APZ42_019229, Methylcrotonoyl-CoA carboxylase subunit alpha, mitochondrial in Daphnia magna [A0A164YFF6]

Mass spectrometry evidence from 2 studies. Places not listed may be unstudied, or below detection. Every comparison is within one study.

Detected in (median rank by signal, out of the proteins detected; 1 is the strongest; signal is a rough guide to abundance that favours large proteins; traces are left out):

* whole body	#740 of 4400 (1 study)
* whole organism	#620 of 2300 (1 study)
* gut	#1700 of 5000 (1 study)